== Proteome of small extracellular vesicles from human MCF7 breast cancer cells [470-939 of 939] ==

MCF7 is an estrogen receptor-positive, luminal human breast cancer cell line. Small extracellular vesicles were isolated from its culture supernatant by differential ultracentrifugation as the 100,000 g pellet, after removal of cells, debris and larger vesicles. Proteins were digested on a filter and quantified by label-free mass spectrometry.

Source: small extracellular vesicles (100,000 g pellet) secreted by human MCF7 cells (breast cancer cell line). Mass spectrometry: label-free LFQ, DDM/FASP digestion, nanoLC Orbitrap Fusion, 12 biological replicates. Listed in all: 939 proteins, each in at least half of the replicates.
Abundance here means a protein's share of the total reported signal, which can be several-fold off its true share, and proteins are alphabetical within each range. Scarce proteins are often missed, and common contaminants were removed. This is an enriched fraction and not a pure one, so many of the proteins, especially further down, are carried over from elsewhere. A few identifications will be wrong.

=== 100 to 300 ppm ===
ADAM15 (Disintegrin and metalloproteinase domain-containing protein 15) [Q13444]; ADAM9 (Disintegrin and metalloproteinase domain-containing protein 9) [Q13443]; AP2M1 (AP-2 complex subunit mu) [Q96CW1]; ARF5 (ADP-ribosylation factor 5) [P84085]; ATAD2 (ATPase family AAA domain-containing protein 2) [Q6PL18]; ATG9A (Autophagy-related protein 9A) [Q7Z3C6]; BPNT2 (Golgi-resident adenosine 3',5'-bisphosphate 3'-phosphatase) [Q9NX62]; BROX (BRO1 domain-containing protein BROX) [Q5VW32]; CAND1 (Cullin-associated NEDD8-dissociated protein 1) [Q86VP6]; CAPZA1 (F-actin-capping protein subunit alpha-1) [P52907]; CCDC47 (PAT complex subunit CCDC47) [Q96A33]; CD44 (CD44 antigen) [P16070]; CD55 (Complement decay-accelerating factor) [P08174]; CHMP1B (Charged multivesicular body protein 1b) [Q7LBR1]; CLPTM1 (Putative lipid scramblase CLPTM1) [O96005]; CNP (2',3'-cyclic-nucleotide 3'-phosphodiesterase) [P09543]; CPNE1 (Copine-1) [Q99829]; CPNE8 (Copine-8) [Q86YQ8]; CPT1A (Carnitine O-palmitoyltransferase 1, liver isoform) [P50416]; CSNK2B (Casein kinase II subunit beta) [P67870]; CYB5B (Cytochrome b5 type B) [O43169]; CYB5R3 (NADH-cytochrome b5 reductase 3) [P00387]; CYP51A1 (Lanosterol 14-alpha demethylase) [Q16850]; DARS1 (Aspartate--tRNA ligase, cytoplasmic) [P14868]; DDX21 (Nucleolar RNA helicase 2) [Q9NR30].
DHX15 (ATP-dependent RNA helicase DHX15) [O43143]; DNAJB4 (DnaJ homolog subfamily B member 4) [Q9UDY4]; DNAJC5 (DnaJ homolog subfamily C member 5) [Q9H3Z4]; DNPEP (Aspartyl aminopeptidase) [Q9ULA0]; DPM1 (Dolichol-phosphate mannosyltransferase subunit 1) [O60762]; EBP (3-beta-hydroxysteroid-Delta(8),Delta(7)-isomerase) [Q15125]; EHD3 (EH domain-containing protein 3) [Q9NZN3]; EIF3A (Eukaryotic translation initiation factor 3 subunit A) [Q14152]; EIF3B (Eukaryotic translation initiation factor 3 subunit B) [P55884]; EMC1 (ER membrane protein complex subunit 1) [Q8N766]; ENDOD1 (Endonuclease domain-containing 1 protein) [O94919]; ERGIC2 (Endoplasmic reticulum-Golgi intermediate compartment protein 2) [Q96RQ1]; ERGIC3 (Endoplasmic reticulum-Golgi intermediate compartment protein 3) [Q9Y282]; ERLIN1 (Erlin-1) [O75477]; EXT1 (Exostosin-1) [Q16394]; FDFT1 (Squalene synthase) [P37268]; GALNT3 (Polypeptide N-acetylgalactosaminyltransferase 3) [Q14435]; GNAQ (Guanine nucleotide-binding protein G(q) subunit alpha) [P50148]; GOLT1B (Vesicle transport protein GOT1B) [Q9Y3E0]; GTPBP4 (GTP-binding protein 4) [Q9BZE4]; HLA-A (HLA class I histocompatibility antigen, A alpha chain) [P04439]; HM13 (Signal peptide peptidase) [Q8TCT9]; HSPA4 (Heat shock 70 kDa protein 4) [P34932]; ITGA2B (Integrin alpha-IIb) [P08514]; ITGA3 (Integrin alpha-3) [P26006].
KIDINS220 (Kinase D-interacting substrate of 220 kDa) [Q9ULH0]; KPNB1 (Importin subunit beta-1) [Q14974]; KRT7 (Keratin, type II cytoskeletal 7) [P08729]; LAMB2 (Laminin subunit beta-2) [P55268]; LIN7C (Protein lin-7 homolog C) [Q9NUP9]; LPCAT1 (Lysophosphatidylcholine acyltransferase 1) [Q8NF37]; MARCKSL1 (MARCKS-related protein) [P49006]; MPDU1 (Mannose-P-dolichol utilization defect 1 protein) [O75352]; MPZL1 (Myelin protein zero-like protein 1) [O95297]; MTDH (Protein LYRIC) [Q86UE4]; MVB12A (Multivesicular body subunit 12A) [Q96EY5]; NIBAN2 (Protein Niban 2) [Q96TA1]; NOP56 (Nucleolar protein 56) [O00567]; NSDHL (Sterol-4-alpha-carboxylate 3-dehydrogenase, decarboxylating) [Q15738]; OCLN (Occludin) [Q16625]; P4HA1 (Prolyl 4-hydroxylase subunit alpha-1) [P13674]; PAICS (Bifunctional phosphoribosylaminoimidazole carboxylase/phosphoribosylaminoimidazole succinocarboxamide synthetase) [P22234]; PCBP1 (Poly(rC)-binding protein 1) [Q15365]; PCBP2 (Poly(rC)-binding protein 2) [Q15366]; PEF1 (Peflin) [Q9UBV8]; PFKL (ATP-dependent 6-phosphofructokinase, liver type) [P17858]; PFKP (ATP-dependent 6-phosphofructokinase, platelet type) [Q01813]; PGRMC2 (Membrane-associated progesterone receptor component 2) [O15173]; PLEKHB2 (Pleckstrin homology domain-containing family B member 2) [Q96CS7]; PRDX4 (Peroxiredoxin-4) [Q13162].
PSMB2 (Proteasome subunit beta type-2) [P49721]; PSMB3 (Proteasome subunit beta type-3) [P49720]; PSMB5 (Proteasome subunit beta type-5) [P28074]; PSMC2 (26S proteasome regulatory subunit 7) [P35998]; PTK7 (Inactive tyrosine-protein kinase 7) [Q13308]; RAB3D (Ras-related protein Rab-3D) [O95716]; RDH11 (Retinol dehydrogenase 11) [Q8TC12]; RPLP2 (Large ribosomal subunit protein P2) [P05387]; RRAS2 (Ras-related protein R-Ras2) [P62070]; RSL1D1 (Ribosomal L1 domain-containing protein 1) [O76021]; RUVBL2 (RuvB-like 2) [Q9Y230]; SCP2 (Sterol carrier protein 2) [P22307]; SCRIB (Protein scribble homolog) [Q14160]; SEMA4C (Semaphorin-4C) [Q9C0C4]; SERINC1 (Serine incorporator 1) [Q9NRX5]; SLC16A1 (Monocarboxylate transporter 1) [P53985]; SLC31A1 (High affinity copper uptake protein 1) [O15431]; SLC5A6 (Sodium-dependent multivitamin transporter) [Q9Y289]; SNRNP70 (U1 small nuclear ribonucleoprotein 70 kDa) [P08621]; SPTLC1 (Serine palmitoyltransferase 1) [O15269]; STT3B (Dolichyl-diphosphooligosaccharide--protein glycosyltransferase subunit STT3B) [Q8TCJ2]; STX4 (Syntaxin-4) [Q12846]; STXBP3 (Syntaxin-binding protein 3) [O00186]; TECR (Very-long-chain enoyl-CoA reductase) [Q9NZ01]; THEM6 (Protein THEM6) [Q8WUY1].
TRIM28 (Transcription intermediary factor 1-beta) [Q13263]; UBA1 (Ubiquitin-like modifier-activating enzyme 1) [P22314]; VPS37B (Vacuolar protein sorting-associated protein 37B) [Q9H9H4]; VPS37C (Vacuolar protein sorting-associated protein 37C) [A5D8V6]; VTA1 (Vacuolar protein sorting-associated protein VTA1 homolog) [Q9NP79]; XRCC5 (X-ray repair cross-complementing protein 5) [P13010]; YIF1A (Protein YIF1A) [O95070]; YIPF4 (Protein YIPF4) [Q9BSR8].

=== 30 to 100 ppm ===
ABCB6 (ATP-binding cassette sub-family B member 6) [Q9NP58]; ABCF1 (ATP-binding cassette sub-family F member 1) [Q8NE71]; ACACA (Acetyl-CoA carboxylase 1) [Q13085]; ACKR3 (Atypical chemokine receptor 3) [P25106]; ACO1 (Cytoplasmic aconitate hydratase) [P21399]; ACTN1 (Alpha-actinin-1) [P12814]; ACTR2 (Actin-related protein 2) [P61160]; ADK (Adenosine kinase) [P55263]; ALDH3A2 (Aldehyde dehydrogenase family 3 member A2) [P51648]; ALDH9A1 (4-trimethylaminobutyraldehyde dehydrogenase) [P49189]; ANP32E (Acidic leucine-rich nuclear phosphoprotein 32 family member E) [Q9BTT0]; ANXA3 (Annexin A3) [P12429]; AP2A1 (AP-2 complex subunit alpha-1) [O95782]; AP2B1 (AP-2 complex subunit beta) [P63010]; ARHGDIA (Rho GDP-dissociation inhibitor 1) [P52565]; ARL6IP5 (PRA1 family protein 3) [O75915]; ARPC4 (Actin-related protein 2/3 complex subunit 4) [P59998].
ASNS (Asparagine synthetase [glutamine-hydrolyzing]) [P08243]; ATP2B4 (Plasma membrane calcium-transporting ATPase 4) [P23634]; ATP2C1 (Calcium-transporting ATPase type 2C member 1) [P98194]; ATP6AP2 (Renin receptor) [O75787]; ATP6V0A2 (V-type proton ATPase 116 kDa subunit a 2) [Q9Y487]; ATP6V1A (V-type proton ATPase catalytic subunit A) [P38606]; BAZ1A (Bromodomain adjacent to zinc finger domain protein 1A) [Q9NRL2]; BET1 (BET1 homolog) [O15155]; BMS1 (Ribosome biogenesis protein BMS1 homolog) [Q14692]; BOP1 (Ribosome biogenesis protein BOP1) [Q14137]; BRIX1 (Ribosome biogenesis protein BRX1 homolog) [Q8TDN6]; C1QBP (Complement component 1 Q subcomponent-binding protein, mitochondrial) [Q07021]; CAB39 (Calcium-binding protein 39) [Q9Y376]; CACNA2D1 (Voltage-dependent calcium channel subunit alpha-2/delta-1) [P54289]; CANT1 (Soluble calcium-activated nucleotidase 1) [Q8WVQ1]; CAP1 (Adenylyl cyclase-associated protein 1) [Q01518]; CAPN5 (Calpain-5) [O15484].
CAPNS1 (Calpain small subunit 1) [P04632]; CAV1 (Caveolin-1) [Q03135]; CBR1 (Carbonyl reductase [NADPH] 1) [P16152]; CD2AP (CD2-associated protein) [Q9Y5K6]; CDK1 (Cyclin-dependent kinase 1) [P06493]; CEBPZ (CCAAT/enhancer-binding protein zeta) [Q03701]; CERS2 (Ceramide synthase 2) [Q96G23]; CGREF1 (Cell growth regulator with EF hand domain protein 1) [Q99674]; CHMP1A (Charged multivesicular body protein 1a) [Q9HD42]; CHMP2A (Charged multivesicular body protein 2a) [O43633]; CHMP5 (Charged multivesicular body protein 5) [Q9NZZ3]; CIB1 (Calcium and integrin-binding protein 1) [Q99828]; CKMT1A (Creatine kinase U-type, mitochondrial) [P12532]; CLDN7 (Claudin-7) [O95471]; CLDND1 (Claudin domain-containing protein 1) [Q9NY35]; CLIC4 (Chloride intracellular channel protein 4) [Q9Y696]; CNPY2 (Protein canopy homolog 2) [Q9Y2B0].
COMT (Catechol O-methyltransferase) [P21964]; COPA (Coatomer subunit alpha) [P53621]; COPB2 (Coatomer subunit beta') [P35606]; CPD (Carboxypeptidase D) [O75976]; DDR1 (Epithelial discoidin domain-containing receptor 1) [Q08345]; DDX17 (Probable ATP-dependent RNA helicase DDX17) [Q92841]; DDX5 (Probable ATP-dependent RNA helicase DDX5) [P17844]; DEGS2 (Sphingolipid delta(4)-desaturase/C4-monooxygenase DES2) [Q6QHC5]; DHRS7 (Dehydrogenase/reductase SDR family member 7) [Q9Y394]; DKK1 (Dickkopf-related protein 1) [O94907]; DLG1 (Disks large homolog 1) [Q12959]; DNAJA1 (DnaJ homolog subfamily A member 1) [P31689]; DNAJB11 (DnaJ homolog subfamily B member 11) [Q9UBS4]; DNAJC13 (DnaJ homolog subfamily C member 13) [O75165]; DNAJC7 (DnaJ homolog subfamily C member 7) [Q99615]; DNASE2 (Deoxyribonuclease-2-alpha) [O00115]; DSTN (Destrin) [P60981].
EDIL3 (EGF-like repeat and discoidin I-like domain-containing protein 3) [O43854]; EHD4 (EH domain-containing protein 4) [Q9H223]; EIF4A3 (Eukaryotic initiation factor 4A-III) [P38919]; EIF5A/EIF5AL1/EIF5A2 (Eukaryotic translation initiation factor 5A-1) [P63241]; ELOVL5 (Very long chain fatty acid elongase 5) [Q9NYP7]; EMC2 (ER membrane protein complex subunit 2) [Q15006]; EPB41 (Protein 4.1) [P11171]; EPB41L5 (Band 4.1-like protein 5) [Q9HCM4]; ERMP1 (Endoplasmic reticulum metallopeptidase 1) [Q7Z2K6]; ERO1A (ERO1-like protein alpha) [Q96HE7]; ESD (S-formylglutathione hydrolase) [P10768]; FAM20B (Glycosaminoglycan xylosylkinase) [O75063]; FAM234A (Protein FAM234A) [Q9H0X4]; FIS1 (Mitochondrial fission 1 protein) [Q9Y3D6]; FKBP11 (Peptidyl-prolyl cis-trans isomerase FKBP11) [Q9NYL4]; FKBP2 (Peptidyl-prolyl cis-trans isomerase FKBP2) [P26885]; FKBP4 (Peptidyl-prolyl cis-trans isomerase FKBP4) [Q02790].
GAA (Lysosomal alpha-glucosidase) [P10253]; GCN1 (Stalled ribosome sensor GCN1) [Q92616]; GFPT1 (Glutamine--fructose-6-phosphate aminotransferase [isomerizing] 1) [Q06210]; GGH (Gamma-glutamyl hydrolase) [Q92820]; GNA11 (Guanine nucleotide-binding protein subunit alpha-11) [P29992]; GNG12 (Guanine nucleotide-binding protein G(I)/G(S)/G(O) subunit gamma-12) [Q9UBI6]; GOLGA7 (Golgin subfamily A member 7) [Q7Z5G4]; GOLIM4 (Golgi integral membrane protein 4) [O00461]; GOLM1 (Golgi membrane protein 1) [Q8NBJ4]; GPM6A (Neuronal membrane glycoprotein M6-a) [P51674]; GPR89B/GPR89A (Golgi pH regulator B) [P0CG08]; GRB2 (Growth factor receptor-bound protein 2) [P62993]; GSTM3 (Glutathione S-transferase Mu 3) [P21266]; H2AC20/H2AC18 (Histone H2A type 2-C) [Q16777]; HAL (Histidine ammonia-lyase) [P42357]; HEATR1 (HEAT repeat-containing protein 1) [Q9H583]; HEXA (Beta-hexosaminidase subunit alpha) [P06865].
HEXB (Beta-hexosaminidase subunit beta) [P07686]; HGS (Hepatocyte growth factor-regulated tyrosine kinase substrate) [O14964]; HINT1 (Adenosine 5'-monophosphoramidase HINT1) [P49773]; HLA-C (HLA class I histocompatibility antigen, C alpha chain) [P10321]; HNRNPM (Heterogeneous nuclear ribonucleoprotein M) [P52272]; HNRNPR (Heterogeneous nuclear ribonucleoprotein R) [O43390]; HS2ST1 (Heparan sulfate 2-O-sulfotransferase 1) [Q7LGA3]; HSPH1 (Heat shock protein 105 kDa) [Q92598]; IPO7 (Importin-7) [O95373]; ITCH (E3 ubiquitin-protein ligase Itchy homolog) [Q96J02]; ITM2B (Integral membrane protein 2B) [Q9Y287]; KDELR1 (ER lumen protein-retaining receptor 1) [P24390]; KPNA2 (Importin subunit alpha-1) [P52292]; LARS1 (Leucine--tRNA ligase, cytoplasmic) [Q9P2J5]; MAN1A2 (Mannosyl-oligosaccharide 1,2-alpha-mannosidase IB) [O60476]; MAN1B1 (Endoplasmic reticulum mannosyl-oligosaccharide 1,2-alpha-mannosidase) [Q9UKM7]; MAP4K4 (Mitogen-activated protein kinase kinase kinase kinase 4) [O95819].
MAPRE2 (Microtubule-associated protein RP/EB family member 2) [Q15555]; MATR3 (Matrin-3) [P43243]; MBOAT7 (Membrane-bound acylglycerophosphatidylinositol O-acyltransferase MBOAT7) [Q96N66]; MCM3 (DNA replication licensing factor MCM3) [P25205]; MDH1 (Malate dehydrogenase, cytoplasmic) [P40925]; MESD (LRP chaperone MESD) [Q14696]; MGST1 (Microsomal glutathione S-transferase 1) [P10620]; MITD1 (MIT domain-containing protein 1) [Q8WV92]; MMS19 (MMS19 nucleotide excision repair protein homolog) [Q96T76]; MOB1A/MOB1B (MOB kinase activator 1A) [Q9H8S9]; MOGS (Mannosyl-oligosaccharide glucosidase) [Q13724]; MSMO1 (Methylsterol monooxygenase 1) [Q15800]; MTA2 (Metastasis-associated protein MTA2) [O94776]; MVB12B (Multivesicular body subunit 12B) [Q9H7P6]; MYADM (Myeloid-associated differentiation marker) [Q96S97]; MYL12A/MYL12B/MYL9 (Myosin regulatory light chain 12A) [P19105]; MYO1D (Unconventional myosin-Id) [O94832].
NANS (N-acetylneuraminate-9-phosphate synthase) [Q9NR45]; NAPA (Alpha-soluble NSF attachment protein) [P54920]; NARS1 (Asparagine--tRNA ligase, cytoplasmic) [O43776]; NCAM2 (Neural cell adhesion molecule 2) [O15394]; NCL (Nucleolin) [P19338]; NCLN (BOS complex subunit NCLN) [Q969V3]; NCSTN (Nicastrin) [Q92542]; NME2 (Nucleoside diphosphate kinase B) [P22392]; NOL9 (Polynucleotide 5'-hydroxyl-kinase NOL9) [Q5SY16]; NOP58 (Nucleolar protein 58) [Q9Y2X3]; NOTCH2 (Neurogenic locus notch homolog protein 2) [Q04721]; NPEPPS (Puromycin-sensitive aminopeptidase) [P55786]; NUP210 (Nuclear pore membrane glycoprotein 210) [Q8TEM1]; NUTF2 (Nuclear transport factor 2) [P61970]; OLA1 (Obg-like ATPase 1) [Q9NTK5]; P2RX4 (P2X purinoceptor 4) [Q99571]; PACSIN3 (Protein kinase C and casein kinase substrate in neurons protein 3) [Q9UKS6].
PARVB (Beta-parvin) [Q9HBI1]; PEBP1 (Phosphatidylethanolamine-binding protein 1) [P30086]; PEX11B (Peroxisomal membrane protein 11B) [O96011]; PHB1 (Prohibitin 1) [P35232]; PHB2 (Prohibitin-2) [Q99623]; PIP4K2A (Phosphatidylinositol 5-phosphate 4-kinase type-2 alpha) [P48426]; PIP4P1 (Type 1 phosphatidylinositol 4,5-bisphosphate 4-phosphatase) [Q86T03]; PLOD1 (Procollagen-lysine,2-oxoglutarate 5-dioxygenase 1) [Q02809]; PLS3 (Plastin-3) [P13797]; PLSCR1 (Phospholipid scramblase 1) [O15162]; PLSCR3 (Phospholipid scramblase 3) [Q9NRY6]; PLXNB2 (Plexin-B2) [O15031]; PODXL (Podocalyxin) [O00592]; PPP1CA (Serine/threonine-protein phosphatase PP1-alpha catalytic subunit) [P62136]; PPP2CA (Serine/threonine-protein phosphatase 2A catalytic subunit alpha isoform) [P67775]; PROM2 (Prominin-2) [Q8N271]; PRPF6 (Pre-mRNA-processing factor 6) [O94906].
PRXL2A (Peroxiredoxin-like 2A) [Q9BRX8]; PSMA2 (Proteasome subunit alpha type-2) [P25787]; PSMB1 (Proteasome subunit beta type-1) [P20618]; PSMC3 (26S proteasome regulatory subunit 6A) [P17980]; PSMC4 (26S proteasome regulatory subunit 6B) [P43686]; PSMC6 (26S proteasome regulatory subunit 10B) [P62333]; PSMD12 (26S proteasome non-ATPase regulatory subunit 12) [O00232]; PSMD13 (26S proteasome non-ATPase regulatory subunit 13) [Q9UNM6]; PSMD3 (26S proteasome non-ATPase regulatory subunit 3) [O43242]; PSMD6 (26S proteasome non-ATPase regulatory subunit 6) [Q15008]; PTDSS1 (Phosphatidylserine synthase 1) [P48651]; PTP4A2 (Protein tyrosine phosphatase type IVA 2) [Q12974]; QSOX2 (Sulfhydryl oxidase 2) [Q6ZRP7]; RAB13 (Ras-related protein Rab-13) [P51153]; RAB22A (Ras-related protein Rab-22A) [Q9UL26]; RAB4A (Ras-related protein Rab-4A) [P20338]; RAP2B (Ras-related protein Rap-2b) [P61225].
RARS1 (Arginine--tRNA ligase, cytoplasmic) [P54136]; RBM12B (RNA-binding protein 12B) [Q8IXT5]; RFC2 (Replication factor C subunit 2) [P35250]; RNF149 (E3 ubiquitin-protein ligase RNF149) [Q8NC42]; RPF2 (Ribosome production factor 2 homolog) [Q9H7B2]; RPL11 (Large ribosomal subunit protein uL5) [P62913]; RPL23 (Large ribosomal subunit protein uL14) [P62829]; RPL37A/RPL37AP8 (Large ribosomal subunit protein eL43) [P61513]; RPS20 (Small ribosomal subunit protein uS10) [P60866]; RPS23 (Small ribosomal subunit protein uS12) [P62266]; RPS5 (Small ribosomal subunit protein uS7) [P46782]; RPS7 (Small ribosomal subunit protein eS7) [P62081]; RRP12 (RRP12-like protein) [Q5JTH9]; S100A11 (Protein S100-A11) [P31949]; SARS1 (Serine--tRNA ligase, cytoplasmic) [P49591]; SEC63 (Translocation protein SEC63 homolog) [Q9UGP8]; SEPTIN2 (Septin-2) [Q15019].
SEPTIN7 (Septin-7) [Q16181]; SERINC3 (Serine incorporator 3) [Q13530]; SF3B1 (Splicing factor 3B subunit 1) [O75533]; SLC12A2 (Solute carrier family 12 member 2) [P55011]; SLC12A9 (Solute carrier family 12 member 9) [Q9BXP2]; SLC19A1 (Reduced folate transporter) [P41440]; SLC25A3 (Solute carrier family 25 member 3) [Q00325]; SLC25A5 (ADP/ATP translocase 2) [P05141]; SLC7A2 (Cationic amino acid transporter 2) [P52569]; SMCHD1 (Structural maintenance of chromosomes flexible hinge domain-containing protein 1) [A6NHR9]; SMPDL3B (Acid sphingomyelinase-like phosphodiesterase 3b) [Q92485]; SNRPD1 (Small nuclear ribonucleoprotein Sm D1) [P62314]; SQSTM1 (Sequestosome-1) [Q13501]; SRSF1 (Serine/arginine-rich splicing factor 1) [Q07955]; SSRP1 (FACT complex subunit SSRP1) [Q08945]; ST14 (Suppressor of tumorigenicity 14 protein) [Q9Y5Y6]; STAM (Signal transducing adapter molecule 1) [Q92783].
STX7 (Syntaxin-7) [O15400]; STXBP2 (Syntaxin-binding protein 2) [Q15833]; SUMF2 (Inactive C-alpha-formylglycine-generating enzyme 2) [Q8NBJ7]; SYNGR1 (Synaptogyrin-1) [O43759]; TARS1 (Threonine--tRNA ligase 1, cytoplasmic) [P26639]; TBL3 (Transducin beta-like protein 3) [Q12788]; TFF1 (Trefoil factor 1) [P04155]; TGFBI (Transforming growth factor-beta-induced protein ig-h3) [Q15582]; THOC2 (THO complex subunit 2) [Q8NI27]; THSD4 (Thrombospondin type-1 domain-containing protein 4) [Q6ZMP0]; TMCO1 (Calcium load-activated calcium channel) [Q9UM00]; TMED1 (Transmembrane emp24 domain-containing protein 1) [Q13445]; TMEM168 (Transmembrane protein 168) [Q9H0V1]; TMEM43 (Transmembrane protein 43) [Q9BTV4]; TMEM87A (Transmembrane protein 87A) [Q8NBN3]; TMEM97 (Sigma intracellular receptor 2) [Q5BJF2]; TMX2 (Thioredoxin-related transmembrane protein 2) [Q9Y320].
TOLLIP (Toll-interacting protein) [Q9H0E2]; TOP2B (DNA topoisomerase 2-beta) [Q02880]; TOR1A (Torsin-1A) [O14656]; TOR1AIP1 (Torsin-1A-interacting protein 1) [Q5JTV8]; TPP2 (Tripeptidyl-peptidase 2) [P29144]; TRRAP (Transformation/transcription domain-associated protein) [Q9Y4A5]; TSPAN15 (Tetraspanin-15) [O95858]; TUBB6 (Tubulin beta-6 chain) [Q9BUF5]; TXN (Thioredoxin) [P10599]; U2AF1/U2AF1L4 (Splicing factor U2AF 35 kDa subunit) [Q01081]; UBE2D2/UBE2D3 (Ubiquitin-conjugating enzyme E2 D2) [P62837]; UBE2N (Ubiquitin-conjugating enzyme E2 N) [P61088]; UGDH (UDP-glucose 6-dehydrogenase) [O60701]; USP5 (Ubiquitin carboxyl-terminal hydrolase 5) [P45974]; VAMP7 (Vesicle-associated membrane protein 7) [P51809]; VARS1 (Valine--tRNA ligase) [P26640]; VDAC2 (Non-selective voltage-gated ion channel VDAC2) [P45880].
VKORC1L1 (Vitamin K epoxide reductase complex subunit 1-like protein 1) [Q8N0U8]; WDR1 (WD repeat-containing protein 1) [O75083]; WDR36 (WD repeat-containing protein 36) [Q8NI36]; XPO1 (Exportin-1) [O14980]; XRCC6 (X-ray repair cross-complementing protein 6) [P12956]; YIPF6 (Protein YIPF6) [Q96EC8]; YWHAH (14-3-3 protein eta) [Q04917]; ZMPSTE24 (CAAX prenyl protease 1 homolog) [O75844]; ZMYM2 (Zinc finger MYM-type protein 2) [Q9UBW7].

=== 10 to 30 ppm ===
ABHD12 (Lysophosphatidylserine lipase ABHD12) [Q8N2K0]; ACTR1A (Alpha-centractin) [P61163]; ARL1 (ADP-ribosylation factor-like protein 1) [P40616]; ATL2 (Atlastin-2) [Q8NHH9]; BRI3BP (BRI3-binding protein) [Q8WY22]; CAPN7 (Calpain-7) [Q9Y6W3]; CHD3 (Chromodomain-helicase-DNA-binding protein 3) [Q12873]; CHP1 (Calcineurin B homologous protein 1) [Q99653]; CLCC1 (Chloride channel CLIC-like protein 1) [Q96S66]; CLEC1B (C-type lectin domain family 1 member B) [Q9P126]; CLEC3B (Tetranectin) [P05452]; CTPS1 (CTP synthase 1) [P17812]; DAGLB (Diacylglycerol lipase-beta) [Q8NCG7]; DDX39A/DDX39B (ATP-dependent RNA helicase DDX39A) [O00148]; DLAT (Dihydrolipoyllysine-residue acetyltransferase component of pyruvate dehydrogenase complex, mitochondrial) [P10515]; DNAJA2 (DnaJ homolog subfamily A member 2) [O60884]; DSG2 (Desmoglein-2) [Q14126]; EEF1E1 (Eukaryotic translation elongation factor 1 epsilon-1) [O43324]; EIF3F (Eukaryotic translation initiation factor 3 subunit F) [O00303]; ELOVL1 (Very long chain fatty acid elongase 1) [Q9BW60]; ERBB2 (Receptor tyrosine-protein kinase erbB-2) [P04626]; ERG28 (Ergosterol biosynthetic protein 28 homolog) [Q9UKR5]; ESYT2 (Extended synaptotagmin-2) [A0FGR8]; FTSJ3 (pre-rRNA 2'-O-ribose RNA methyltransferase FTSJ3) [Q8IY81]; GALNT2 (Polypeptide N-acetylgalactosaminyltransferase 2) [Q10471].
GARS1 (Glycine--tRNA ligase) [P41250]; GATA3 (Trans-acting T-cell-specific transcription factor GATA-3) [P23771]; GBA1 (Lysosomal acid glucosylceramidase) [P04062]; GLIPR2 (Golgi-associated plant pathogenesis-related protein 1) [Q9H4G4]; IDH1 (Isocitrate dehydrogenase [NADP] cytoplasmic) [O75874]; IGF1R (Insulin-like growth factor 1 receptor) [P08069]; IPO5 (Importin-5) [O00410]; ITPR3 (Inositol 1,4,5-trisphosphate-gated calcium channel ITPR3) [Q14573]; KARS1 (Lysine--tRNA ligase) [Q15046]; KDELR2 (ER lumen protein-retaining receptor 2) [P33947]; KIAA2013 (Uncharacterized protein KIAA2013) [Q8IYS2]; LAP3 (Cytosol aminopeptidase) [P28838]; LRRC1 (Leucine-rich repeat-containing protein 1) [Q9BTT6]; LYPD3 (Ly6/PLAUR domain-containing protein 3) [O95274]; MACROH2A2 (Core histone macro-H2A.2) [Q9P0M6]; MAMDC2 (MAM domain-containing protein 2) [Q7Z304]; MGAT1 (Alpha-1,3-mannosyl-glycoprotein 2-beta-N-acetylglucosaminyltransferase) [P26572]; MYH1 (Myosin-1) [P12882]; MYO5C (Unconventional myosin-Vc) [Q9NQX4]; NPC1 (NPC intracellular cholesterol transporter 1) [O15118]; NRP1 (Neuropilin-1) [O14786]; OTUB1 (Ubiquitin thioesterase OTUB1) [Q96FW1]; PARVA (Alpha-parvin) [Q9NVD7]; PFKM (ATP-dependent 6-phosphofructokinase, muscle type) [P08237]; PI4K2A (Phosphatidylinositol 4-kinase type 2-alpha) [Q9BTU6].
PIGT (GPI-anchor transamidase component PIGT) [Q969N2]; PLD3 (5'-3' exonuclease PLD3) [Q8IV08]; PLXNA1 (Plexin-A1) [Q9UIW2]; POLR2A (DNA-directed RNA polymerase II subunit RPB1) [P24928]; POLR2H (DNA-directed RNA polymerases I, II, and III subunit RPABC3) [P52434]; PRKAR1A (cAMP-dependent protein kinase type I-alpha regulatory subunit) [P10644]; PRMT5 (Protein arginine N-methyltransferase 5) [O14744]; PSEN1 (Presenilin-1) [P49768]; PSMB7 (Proteasome subunit beta type-7) [Q99436]; PWP2 (Periodic tryptophan protein 2 homolog) [Q15269]; RFC3 (Replication factor C subunit 3) [P40938]; RPL12 (Large ribosomal subunit protein uL11) [P30050]; RSU1 (Ras suppressor protein 1) [Q15404]; SACM1L (Phosphatidylinositol-3-phosphatase SAC1) [Q9NTJ5]; SEC62 (Translocation protein SEC62) [Q99442]; SF3B3 (Splicing factor 3B subunit 3) [Q15393]; SH3GL1 (Endophilin-A2) [Q99961]; SLC27A2 (Long-chain fatty acid transport protein 2) [O14975]; SLC30A1 (Proton-coupled zinc antiporter SLC30A1) [Q9Y6M5]; SLC39A6 (Zinc transporter ZIP6) [Q13433]; SLC4A7 (Sodium bicarbonate cotransporter 3) [Q9Y6M7]; SLC5A3 (Sodium/myo-inositol cotransporter) [P53794]; SNAP23 (Synaptosomal-associated protein 23) [O00161]; SND1 (Staphylococcal nuclease domain-containing protein 1) [Q7KZF4]; SRP72 (Signal recognition particle subunit SRP72) [O76094].
THBS4 (Thrombospondin-4) [P35443]; TMTC3 (Protein O-mannosyl-transferase TMTC3) [Q6ZXV5]; TOR3A (Torsin-3A) [Q9H497]; TRIM33 (E3 ubiquitin-protein ligase TRIM33) [Q9UPN9]; TXNIP (Thioredoxin-interacting protein) [Q9H3M7]; VANGL1 (Vang-like protein 1) [Q8TAA9]; VPS25 (Vacuolar protein-sorting-associated protein 25) [Q9BRG1]; VPS35 (Vacuolar protein sorting-associated protein 35) [Q96QK1]; XPNPEP1 (Xaa-Pro aminopeptidase 1) [Q9NQW7]; XXYLT1 (Xyloside xylosyltransferase 1) [Q8NBI6]; YIPF5 (Protein YIPF5) [Q969M3]; ZDHHC20 (Palmitoyltransferase ZDHHC20) [Q5W0Z9].

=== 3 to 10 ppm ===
ANKH (Mineralization regulator ANKH) [Q9HCJ1]; APP (Amyloid-beta precursor protein) [P05067]; ATP13A3 (Polyamine-transporting ATPase 13A3) [Q9H7F0]; CHID1 (Chitinase domain-containing protein 1) [Q9BWS9]; CNPY3 (Protein canopy homolog 3) [Q9BT09]; ECPAS (Proteasome adapter and scaffold protein ECM29) [Q5VYK3]; NOL11 (Nucleolar protein 11) [Q9H8H0]; SLC27A3 (Long-chain fatty acid transport protein 3) [Q5K4L6]; TKT (Transketolase) [P29401]; UBR5 (E3 ubiquitin-protein ligase UBR5) [O95071].

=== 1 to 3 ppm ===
SLC50A1 (Sugar transporter SWEET1) [Q9BRV3].